Small molecules identified in stool from people with inflammatory bowel disease

Fecal samples from people with inflammatory bowel disease (Crohn's disease or ulcerative colitis) were extracted and analysed by untargeted liquid chromatography with tandem mass spectrometry. Compounds were named by matching their fragment spectra against reference libraries. Stool contains a mixture of host, gut-microbial, dietary and drug-derived molecules. Mesalazine (5-aminosalicylic acid) is a common anti-inflammatory treatment for these diseases and is acetylated in the gut wall and by gut bacteria.

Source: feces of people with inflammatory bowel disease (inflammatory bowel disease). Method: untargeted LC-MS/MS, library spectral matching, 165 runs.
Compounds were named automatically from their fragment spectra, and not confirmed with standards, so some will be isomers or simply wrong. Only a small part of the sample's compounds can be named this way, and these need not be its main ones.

Pantothenic acid: identified in 146 of 165 runs
Piperine: identified in 141 of 165 runs
Tyrosyl-proline: identified in 128 of 165 runs
Tetrahydroharman-3-carboxylic acid: identified in 125 of 165 runs
Valylproline: identified in 125 of 165 runs
Cholic acid: identified in 114 of 165 runs
N1-Acetylspermidine: identified in 110 of 165 runs
Trihydroxycholestanoic acid: identified in 79 of 165 runs
Methionine: identified in 73 of 165 runs
Glutamic acid: identified in 66 of 165 runs
Lithocholic acid: identified in 63 of 165 runs
Valylphenylalanine: identified in 61 of 165 runs
N,N'-Diacetylcadaverine: identified in 56 of 165 runs
Thr-Phe: identified in 56 of 165 runs
Glycyl-phenylalanine: identified in 55 of 165 runs
12-Ketolithocholic acid: identified in 52 of 165 runs
Arginine: identified in 49 of 165 runs
Tyrosine: identified in 41 of 165 runs
Asparaginyl-phenylalanine: identified in 40 of 165 runs
Asp-Phe: identified in 34 of 165 runs
Hypaphorine: identified in 33 of 165 runs
N-Acetylphenylalanine: identified in 31 of 165 runs
N-Acetylmesalazine: identified in 30 of 165 runs
Glycoursodeoxycholic acid: identified in 29 of 165 runs
Met-C4:0: identified in 27 of 165 runs
Glycocholic acid: identified in 26 of 165 runs
N,N'-Diacetylputrescine: identified in 26 of 165 runs
Piperolein B: identified in 26 of 165 runs
pyroGlu-Pro: identified in 26 of 165 runs
N-Acetylputrescine: identified in 25 of 165 runs
Glycyl-Valine: identified in 23 of 165 runs
Tyr-C4:0: identified in 23 of 165 runs
Acetaminophen: identified in 22 of 165 runs
Gly-Tyr: identified in 22 of 165 runs
Riboflavin: identified in 17 of 165 runs
Pipernonaline: identified in 14 of 165 runs
Tetrahydropiperine: identified in 14 of 165 runs
Demethoxycurcumin: identified in 13 of 165 runs
Met-Phe: identified in 13 of 165 runs
Piperanine: identified in 13 of 165 runs
Citalopram: identified in 12 of 165 runs
Diferuloylputrescine: identified in 12 of 165 runs
Glu-Tyr: identified in 12 of 165 runs
Choline: identified in 10 of 165 runs
Feruloylputrescine: identified in 9 of 165 runs
Lumichrome: identified in 9 of 165 runs
Piperylin: identified in 9 of 165 runs

Diet leaves a clear mark: several black-pepper alkaloids (piperine, piperolein B, pipernonaline, piperanine), a turmeric curcuminoid and plant-derived hydroxycinnamoyl putrescines all appear. Primary bile acids (cholic, glycocholic) sit alongside bacterially modified ones (lithocholic, 12-ketolithocholic), together with acetylated polyamines and many short dipeptides. Medications taken by the donors show up as N-acetylmesalazine, acetaminophen and citalopram, and bile acid isomers cannot always be told apart by spectral matching alone.